== Bortezomib effect on the ubiquitin-enriched proteins of replicatively senescent human IMR90 fibroblasts [1-258 of 516] ==

Late-passage human IMR90 lung fibroblasts that had undergone replicative senescence were treated for 4 hours with 8 µM of the proteasome inhibitor bortezomib and compared with untreated senescent cells. Ubiquitin-modified proteins were enriched by OtUBD pulldown and quantified by label-free DIA mass spectrometry, so the changes reflect the ubiquitin-enriched fraction and not total protein levels. Blocking the proteasome impairs the degradation of ubiquitin-tagged proteins and provokes acute stress responses.

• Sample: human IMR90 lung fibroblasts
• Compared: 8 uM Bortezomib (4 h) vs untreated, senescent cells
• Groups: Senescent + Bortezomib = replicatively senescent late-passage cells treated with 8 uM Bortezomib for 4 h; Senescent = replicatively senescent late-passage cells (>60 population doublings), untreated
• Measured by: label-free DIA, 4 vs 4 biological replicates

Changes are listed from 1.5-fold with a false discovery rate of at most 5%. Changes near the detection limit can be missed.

Of 8825 proteins compared, 466 were higher and 50 lower in “Senescent + Bortezomib” than in “Senescent”.

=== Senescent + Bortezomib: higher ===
• CSRNP1 (Cysteine/serine-rich nuclear protein 1) — 12×, 4/4 agree
• GADD45B (Growth arrest and DNA damage-inducible protein GADD45 beta) — 11×, 4/4 agree
• ID1 (DNA-binding protein inhibitor ID-1) — 11×, 4/4 agree
• IER5 (Immediate early response gene 5 protein) — 11×, 4/4 agree
• DUSP1 (Dual specificity protein phosphatase 1) — 11×, 4/4 agree
• IER2 (Immediate early response gene 2 protein) — 8.5×, 4/4 agree
• NFE2L2 (Nuclear factor erythroid 2-related factor 2) — 8.3×, 4/4 agree
• KLF10 (Krueppel-like factor 10) — 7.6×, 4/4 agree
• MAGEF1 (Melanoma-associated antigen F1) — 7.5×, 4/4 agree
• EID1 (EP300-interacting inhibitor of differentiation 1) — 7.3×, 4/4 agree
• KLF2 (Krueppel-like factor 2) — 6.7×, 4/4 agree
• PINK1 (Serine/threonine-protein kinase PINK1, mitochondrial) — 6×, 4/4 agree
• CREB3 (Cyclic AMP-responsive element-binding protein 3) — 5.9×, 4/4 agree
• AKIRIN2 (Akirin-2) — 5.6×, 4/4 agree
• OSER1 (Oxidative stress-responsive serine-rich protein 1) — 5.4×, 4/4 agree
• TCEAL9 (Transcription elongation factor A protein-like 9) — 5.4×, 4/4 agree
• FOXL1 (Forkhead box protein L1) — 5.2×, 4/4 agree
• EGR1 (Early growth response protein 1) — 5.2×, 4/4 agree
• SGK1 (Serine/threonine-protein kinase Sgk1) — 4.9×, 4/4 agree
• SCAND1 (SCAN domain-containing protein 1) — 4.9×, 4/4 agree
• BEX3 (Protein BEX3) — 4.7×, 4/4 agree
• MYC (Myc proto-oncogene protein) — 4.7×, 4/4 agree
• RNF187 (E3 ubiquitin-protein ligase RNF187) — 4.7×, 4/4 agree
• TOB1 (Protein Tob1) — 4.6×, 4/4 agree
• PLK2 (Serine/threonine-protein kinase PLK2) — 4.6×, 4/4 agree
• ZSWIM6 (Zinc finger SWIM domain-containing protein 6) — 4.6×, 4/4 agree
• GDF15 (Growth/differentiation factor 15) — 4.5×, 4/4 agree
• TRNP1 (TMF-regulated nuclear protein 1) — 4.4×, 4/4 agree
• MDM2 (E3 ubiquitin-protein ligase Mdm2) — 4.4×, 4/4 agree
• MCL1 (Induced myeloid leukemia cell differentiation protein Mcl-1) — 4.3×, 4/4 agree
• CREB3L2 (Cyclic AMP-responsive element-binding protein 3-like protein 2) — 4.2×, 4/4 agree
• LDOC1 (Protein LDOC1) — 4×, 4/4 agree
• ETS2 (Protein C-ets-2) — 4×, 4/4 agree
• IP6K2 (Inositol hexakisphosphate kinase 2) — 3.9×, 4/4 agree
• FAM199X (Protein FAM199X) — 3.9×, 4/4 agree
• PTTG1 (Securin) — 3.7×, 4/4 agree
• ABHD2 (Monoacylglycerol lipase ABHD2) — 3.7×, 4/4 agree
• TPGS2 (Tubulin polyglutamylase complex subunit 2) — 3.6×, 4/4 agree
• CLIP3 (CAP-Gly domain-containing linker protein 3) — 3.5×, 4/4 agree
• MAGED4 (Melanoma-associated antigen D4) — 3.4×, 4/4 agree
• CIB1 (Calcium and integrin-binding protein 1) — 3.4×, 4/4 agree
• TOB2 (Protein Tob2) — 3.4×, 4/4 agree
• MARCHF7 (E3 ubiquitin-protein ligase MARCHF7) — 3.3×, 4/4 agree
• PTOV1 (Prostate tumor-overexpressed gene 1 protein) — 3.3×, 4/4 agree
• ENC1 (Ectoderm-neural cortex protein 1) — 3.2×, 4/4 agree
• BRF2 (Transcription factor IIIB 50 kDa subunit) — 3.2×, 4/4 agree
• SKIL (Ski-like protein) — 3.2×, 4/4 agree
• NQO1 (NAD(P)H dehydrogenase [quinone] 1) — 3.2×, 4/4 agree
• FGF5 (Fibroblast growth factor 5) — 3.1×, 4/4 agree
• CITED2 (Cbp/p300-interacting transactivator 2) — 3.1×, 4/4 agree
• ZFAND5 (AN1-type zinc finger protein 5) — 3.1×, 4/4 agree
• EID2 (EP300-interacting inhibitor of differentiation 2) — 3.1×, 4/4 agree
• AKIP1 (A-kinase-interacting protein 1) — 3×, 4/4 agree
• CCDC107 (Coiled-coil domain-containing protein 107) — 3×, 4/4 agree
• UHMK1 (Serine/threonine-protein kinase Kist) — 3×, 4/4 agree
• HMGCR (3-hydroxy-3-methylglutaryl-coenzyme A reductase) — 3×, 4/4 agree
• MORF4L2 (Mortality factor 4-like protein 2) — 3×, 4/4 agree
• TP53 (Cellular tumor antigen p53) — 2.9×, 4/4 agree
• CDKN1A (Cyclin-dependent kinase inhibitor 1) — 2.9×, 4/4 agree
• POMP (Proteasome maturation protein) — 2.9×, 4/4 agree
• LIF (Leukemia inhibitory factor) — 2.9×, 4/4 agree
• RCAN1 (Calcipressin-1) — 2.8×, 4/4 agree
• NFE2L1 (Endoplasmic reticulum membrane sensor NFE2L1) — 2.8×, 4/4 agree
• CCND1 (G1/S-specific cyclin-D1) — 2.8×, 4/4 agree
• AMOTL2 (Angiomotin-like protein 2) — 2.8×, 4/4 agree
• ZFP36 (mRNA decay activator protein ZFP36) — 2.8×, 4/4 agree
• ESCO2 (N-acetyltransferase ESCO2) — 2.8×, 4/4 agree
• AEN (Apoptosis-enhancing nuclease) — 2.7×, 4/4 agree
• MRFAP1 (MORF4 family-associated protein 1) — 2.7×, 4/4 agree
• C1orf216 (UPF0500 protein C1orf216) — 2.7×, 4/4 agree
• JUNB (Transcription factor JunB) — 2.7×, 4/4 agree
• INSIG1 (Insulin-induced gene 1 protein) — 2.7×, 4/4 agree
• MLX (Max-like protein X) — 2.6×, 4/4 agree
• DNAJC18 (DnaJ homolog subfamily C member 18) — 2.6×, 4/4 agree
• SNAI2 (Zinc finger protein SNAI2) — 2.6×, 4/4 agree
• LRR1 (Leucine-rich repeat protein 1) — 2.6×, 4/4 agree
• STMN3 (Stathmin-3) — 2.6×, 4/4 agree
• TRPC4AP (Short transient receptor potential channel 4-associated protein) — 2.6×, 4/4 agree
• SNAPC3 (snRNA-activating protein complex subunit 3) — 2.6×, 4/4 agree
• PPARG (Peroxisome proliferator-activated receptor gamma) — 2.6×, 4/4 agree
• CBX6 (Chromobox protein homolog 6) — 2.6×, 4/4 agree
• HERPUD1 (Homocysteine-responsive endoplasmic reticulum-resident ubiquitin-like domain member 1 protein) — 2.6×, 4/4 agree
• ZFP36L1 (mRNA decay activator protein ZFP36L1) — 2.6×, 4/4 agree
• RTL6 (Retrotransposon Gag-like protein 6) — 2.6×, 4/4 agree
• PPM1D (Protein phosphatase 1D) — 2.5×, 4/4 agree
• PCNX4 (Pecanex-like protein 4) — 2.5×, 4/4 agree
• TAF1B (TATA box-binding protein-associated factor RNA polymerase I subunit B) — 2.5×, 4/4 agree
• ALAS1 (5-aminolevulinate synthase, non-specific, mitochondrial) — 2.5×, 4/4 agree
• BCL6 (B-cell lymphoma 6 protein) — 2.5×, 4/4 agree
• MORF4L1 (Mortality factor 4-like protein 1) — 2.5×, 4/4 agree
• CCNG1 (Cyclin-G1) — 2.5×, 4/4 agree
• RBM23 (Probable RNA-binding protein 23) — 2.4×, 4/4 agree
• HSPA6 (Heat shock 70 kDa protein 6) — 2.4×, 4/4 agree
• TPGS1 (Tubulin polyglutamylase complex subunit 1) — 2.4×, 4/4 agree
• KLF6 (Krueppel-like factor 6) — 2.4×, 4/4 agree
• SIVA1 (Apoptosis regulatory protein Siva) — 2.4×, 4/4 agree
• PPP1R15B (Protein phosphatase 1 regulatory subunit 15B) — 2.4×, 4/4 agree
• ZNF580 (Zinc finger protein 580) — 2.4×, 4/4 agree
• MYBL1 (Myb-related protein A) — 2.4×, 4/4 agree
• NRIP3 (Nuclear receptor-interacting protein 3) — 2.4×, 4/4 agree
• HMOX1 (Heme oxygenase 1) — 2.4×, 4/4 agree
• MORC4 (MORC family CW-type zinc finger protein 4) — 2.4×, 4/4 agree
• CREB3L1 (Cyclic AMP-responsive element-binding protein 3-like protein 1) — 2.3×, 4/4 agree
• ZMAT5 (Zinc finger matrin-type protein 5) — 2.3×, 4/4 agree
• POLK (DNA polymerase kappa) — 2.3×, 4/4 agree
• MAGEH1 (Melanoma-associated antigen H1) — 2.3×, 4/4 agree
• ETV3 (ETS translocation variant 3) — 2.3×, 4/4 agree
• RAB40B (Ras-related protein Rab-40B) — 2.3×, 4/4 agree
• CDC20 (Cell division cycle protein 20 homolog) — 2.3×, 4/4 agree
• HSPA1L (Heat shock 70 kDa protein 1-like) — 2.3×, 4/4 agree
• KMT5A (N-lysine methyltransferase KMT5A) — 2.3×, 4/4 agree
• ZNF697 (Zinc finger protein 697) — 2.3×, 4/4 agree
• ZNHIT1 (Zinc finger HIT domain-containing protein 1) — 2.3×, 4/4 agree
• ZNF503 (Zinc finger protein 503) — 2.3×, 4/4 agree
• RTL8A (Retrotransposon Gag-like protein 8A) — 2.3×, 4/4 agree
• SPA17 (Sperm surface protein Sp17) — 2.2×, 4/4 agree
• RASSF1 (Ras association domain-containing protein 1) — 2.2×, 4/4 agree
• HSPA1A/HSPA1B (Heat shock 70 kDa protein 1A) — 2.2×, 4/4 agree
• PYGO1 (Pygopus homolog 1) — 2.2×, 4/4 agree
• RGS3 (Regulator of G-protein signaling 3) — 2.2×, 4/4 agree
• HIPK1 (Homeodomain-interacting protein kinase 1) — 2.2×, 4/4 agree
• NUAK2 (NUAK family SNF1-like kinase 2) — 2.2×, 4/4 agree
• SOX11 (Transcription factor SOX-11) — 2.2×, 4/4 agree
• CCNI (Cyclin-I) — 2.2×, 4/4 agree
• RLIM (E3 ubiquitin-protein ligase RLIM) — 2.2×, 4/4 agree
• SCNM1 (Sodium channel modifier 1) — 2.2×, 4/4 agree
• EIF2AK1 (Eukaryotic translation initiation factor 2-alpha kinase 1) — 2.2×, 4/4 agree
• ASXL1 (Polycomb group protein ASXL1) — 2.2×, 4/4 agree
• HSF2 (Heat shock factor protein 2) — 2.2×, 4/4 agree
• MMADHC (Cobalamin trafficking protein CblD) — 2.2×, 4/4 agree
• CDT1 (DNA replication factor Cdt1) — 2.2×, 4/4 agree
• BFAR (Bifunctional apoptosis regulator) — 2.2×, 4/4 agree
• CDC25B (M-phase inducer phosphatase 2) — 2.2×, 4/4 agree
• VGLL4 (Transcription cofactor vestigial-like protein 4) — 2.2×, 4/4 agree
• STC1 (Stanniocalcin-1) — 2.1×, 4/4 agree
• ZFAND3 (AN1-type zinc finger protein 3) — 2.1×, 4/4 agree
• ETS1 (Protein C-ets-1) — 2.1×, 4/4 agree

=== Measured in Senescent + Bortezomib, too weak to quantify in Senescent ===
• ID3 (DNA-binding protein inhibitor ID-3) — 4/4 replicates
• MIDN (Midnolin) — 4/4 replicates
• HIF1A (Hypoxia-inducible factor 1-alpha) — 4/4 replicates
• RGS4 (Regulator of G-protein signaling 4) — 4/4 replicates
• ZFAND2A (AN1-type zinc finger protein 2A) — 4/4 replicates
• TCEAL8 (Transcription elongation factor A protein-like 8) — 4/4 replicates
• IER5L (Immediate early response gene 5-like protein) — 4/4 replicates
• IER3 (Radiation-inducible immediate-early gene IEX-1) — 4/4 replicates
• DDIT4 (DNA damage-inducible transcript 4 protein) — 4/4 replicates
• PLK3 (Serine/threonine-protein kinase PLK3) — 4/4 replicates
• GADD45A (Growth arrest and DNA damage-inducible protein GADD45 alpha) — 4/4 replicates
• SKAP2 (Src kinase-associated phosphoprotein 2) — 4/4 replicates
• SPSB1 (SPRY domain-containing SOCS box protein 1) — 4/4 replicates
• SOCS3 (Suppressor of cytokine signaling 3) — 4/4 replicates
• SNAI1 (Zinc finger protein SNAI1) — 4/4 replicates
• PNRC1 (Proline-rich nuclear receptor coactivator 1) — 4/4 replicates
• OAZ1 (Ornithine decarboxylase antizyme 1) — 4/4 replicates
• BHLHE40 (Class E basic helix-loop-helix protein 40) — 4/4 replicates
• NR4A1 (Nuclear receptor subfamily 4immunitygroup A member 1) — 4/4 replicates
• XBP1 (X-box-binding protein 1) — 4/4 replicates
• BTG1 (Protein BTG1) — 4/4 replicates
• DUSP5 (Dual specificity protein phosphatase 5) — 4/4 replicates
• ATF4 (Cyclic AMP-dependent transcription factor ATF-4) — 4/4 replicates
• LDB2 (LIM domain-binding protein 2) — 4/4 replicates
• IFIT2 (Interferon-induced protein with tetratricopeptide repeats 2) — 4/4 replicates
• AZIN1 (Antizyme inhibitor 1) — 4/4 replicates
• EPAS1 (Endothelial PAS domain-containing protein 1) — 4/4 replicates
• TIPARP (Protein mono-ADP-ribosyltransferase TIPARP) — 4/4 replicates
• CENPW (Centromere protein W) — 4/4 replicates
• ARL4D (ADP-ribosylation factor-like protein 4D) — 4/4 replicates
• TAF13 (Transcription initiation factor TFIID subunit 13) — 4/4 replicates
• IL11 (Interleukin-11) — 4/4 replicates
• WSB1 (WD repeat and SOCS box-containing protein 1) — 4/4 replicates
• SOX4 (Transcription factor SOX-4) — 4/4 replicates
• FBXO34 (F-box only protein 34) — 4/4 replicates
• NDN (Necdin) — 4/4 replicates
• SPATC1L (Speriolin-like protein) — 4/4 replicates
• TRIB1 (Tribbles homolog 1) — 4/4 replicates
• LRRC58 (Leucine-rich repeat-containing protein 58) — 4/4 replicates
• PPP1R15A (Protein phosphatase 1 regulatory subunit 15A) — 4/4 replicates
• RASD1 (Dexamethasone-induced Ras-related protein 1) — 4/4 replicates
• SERTAD1 (SERTA domain-containing protein 1) — 4/4 replicates
• CDCA4 (Cell division cycle-associated protein 4) — 4/4 replicates
• PTGS2 (Prostaglandin G/H synthase 2) — 4/4 replicates
• CEP57L1 (Centrosomal protein CEP57L1) — 4/4 replicates
• G2E3 (G2/M phase-specific E3 ubiquitin-protein ligase) — 4/4 replicates
• EOLA1/EOLA2 (Protein EOLA1) — 4/4 replicates
• TRIB3 (Tribbles homolog 3) — 4/4 replicates
• ADIPOR2 (Adiponectin receptor protein 2) — 4/4 replicates
• NEIL3 (Endonuclease 8-like 3) — 4/4 replicates
• CCNF (Cyclin-F) — 4/4 replicates
• SLX1A (Structure-specific endonuclease subunit SLX1) — 4/4 replicates
• ZNF410 (Zinc finger protein 410) — 4/4 replicates
• LAS2 (Lung adenoma susceptibility protein 2) — 4/4 replicates
• NKX3-1 (Homeobox protein Nkx-3.1) — 4/4 replicates
• SPRTN (DNA-dependent metalloprotease SPRTN) — 4/4 replicates
• STYXL1 (Serine/threonine/tyrosine-interacting-like protein 1) — 4/4 replicates
• KLF7 (Krueppel-like factor 7) — 4/4 replicates
• UPK3BL1/UPK3BL2 (Uroplakin-3b-like protein 1) — 4/4 replicates
• IRF1 (Interferon regulatory factor 1) — 4/4 replicates
• ODF2L (Outer dense fiber of sperm tails 2 like) — 4/4 replicates
• SERTAD3 (SERTA domain-containing protein 3) — 4/4 replicates
• ZNF561 (Zinc finger protein 561) — 4/4 replicates
• BTG3 (Protein BTG3) — 4/4 replicates
• RGS2 (Regulator of G-protein signaling 2) — 4/4 replicates
• DEDD2 (DNA-binding death effector domain-containing protein 2) — 4/4 replicates
• HYLS1 (Centriolar and ciliogenesis-associated protein HYLS1) — 4/4 replicates
• ZNF518B (Zinc finger protein 518B) — 4/4 replicates
• KDM4C (Lysine-specific demethylase 4C) — 4/4 replicates
• MKNK2 (MAP kinase-interacting serine/threonine-protein kinase 2) — 4/4 replicates
• PIM3 (Serine/threonine-protein kinase pim-3) — 4/4 replicates

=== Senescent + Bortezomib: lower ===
• HSPG2 (Basement membrane-specific heparan sulfate proteoglycan core protein) — 3.3×, 4/4 agree
• COL1A1 (Collagen alpha-1(I) chain) — 3.2×, 4/4 agree
• F13A1 (Coagulation factor XIII A chain) — 3.1×, 4/4 agree
• EFNB2 (Ephrin-B2) — 3.1×, 4/4 agree
• COL1A2 (Collagen alpha-2(I) chain) — 2.7×, 4/4 agree
• PIK3IP1 (Phosphoinositide-3-kinase-interacting protein 1) — 2.6×, 4/4 agree
• FN1 (Fibronectin) — 2.5×, 4/4 agree
• COL3A1 (Collagen alpha-1(III) chain) — 2.3×, 4/4 agree
• PRSS23 (Serine protease 23) — 2.3×, 4/4 agree
• SDC1 (Syndecan-1) — 2.3×, 4/4 agree
• ADAMTS1 (A disintegrin and metalloproteinase with thrombospondin motifs 1) — 2.3×, 4/4 agree
• NRP1 (Neuropilin-1) — 2.2×, 4/4 agree
• FBLN1 (Fibulin-1) — 2.1×, 4/4 agree
• SLIT2 (Slit homolog 2 protein) — 2.1×, 4/4 agree
• GPC1 (Glypican-1) — 2×, 4/4 agree
• NRP2 (Neuropilin-2) — 1.9×, 4/4 agree
• FST (Follistatin) — 1.9×, 4/4 agree
• SDC4 (Syndecan-4) — 1.9×, 4/4 agree
• DAG1 (Dystroglycan 1) — 1.9×, 4/4 agree
• AGRN (Agrin) — 1.9×, 4/4 agree
• GAS6 (Growth arrest-specific protein 6) — 1.8×, 4/4 agree
• VASN (Vasorin) — 1.8×, 4/4 agree
• LAYN (Layilin) — 1.8×, 4/4 agree
• EMILIN1 (EMILIN-1) — 1.8×, 4/4 agree
• HTRA1 (Serine protease HTRA1) — 1.8×, 4/4 agree
• TMEM106C (Transmembrane protein 106C) — 1.8×, 3/3 agree
• GAB2 (GRB2-associated-binding protein 2) — 1.8×, 3/3 agree
• COL6A1 (Collagen alpha-1(VI) chain) — 1.8×, 4/4 agree
• GPC6 (Glypican-6) — 1.7×, 4/4 agree
• COL6A2 (Collagen alpha-2(VI) chain) — 1.7×, 4/4 agree
• POSTN (Periostin) — 1.7×, 4/4 agree
• SEMA5A (Semaphorin-5A) — 1.7×, 2/2 agree
• TGFBI (Transforming growth factor-beta-induced protein ig-h3) — 1.7×, 4/4 agree
• PCOLCE (Procollagen C-endopeptidase enhancer 1) — 1.7×, 4/4 agree
• NID2 (Nidogen-2) — 1.6×, 4/4 agree
• IGFBP4 (Insulin-like growth factor-binding protein 4) — 1.6×, 4/4 agree
• NID1 (Nidogen-1) — 1.6×, 4/4 agree
• CSDC2 (Cold shock domain-containing protein C2) — 1.6×, 4/4 agree
• CD109 (CD109 antigen) — 1.6×, 4/4 agree
• RGN (Regucalcin) — 1.6×, 4/4 agree
• SFRP1 (Secreted frizzled-related protein 1) — 1.6×, 4/4 agree
• CSPG4 (Chondroitin sulfate proteoglycan 4) — 1.6×, 4/4 agree
• CD248 (Endosialin) — 1.6×, 4/4 agree
• SSPN (Sarcospan) — 1.6×, 3/3 agree
• NEO1 (Neogenin) — 1.5×, 4/4 agree
• THBS1 (Thrombospondin-1) — 1.5×, 4/4 agree
• SPTBN2 (Spectrin beta chain, non-erythrocytic 2) — 1.5×, 4/4 agree
• CST3 (Cystatin-C) — 1.5×, 4/4 agree
• EFNB1 (Ephrin-B1) — 1.5×, 4/4 agree
• MATN2 (Matrilin-2) — 1.5×, 4/4 agree

Short-lived transcriptional regulators and stress-response proteins are more abundant in the ubiquitin pulldown, including MYC, MDM2, NRF2, HIF1A, GADD45A/B, IER family members and ID1/ID3. The decreases are dominated by secreted and cell-surface matrix components such as collagens I and III, fibronectin, perlecan (HSPG2), syndecans and glypicans.